== Sus scrofa RIPOR1 (RHO family interacting cell polarization regulator 1) ==

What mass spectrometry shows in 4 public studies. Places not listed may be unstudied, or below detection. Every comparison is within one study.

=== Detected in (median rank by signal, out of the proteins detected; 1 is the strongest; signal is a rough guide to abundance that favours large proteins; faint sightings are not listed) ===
* anterior pituitary cells — rank 2500 of 6400 (1 study)
* lung — rank 2300 of 4600 (1 study)
* pituitary gland — rank 3500 of 6400 (1 study)
* lung — rank 3800 of 6100 (1 study)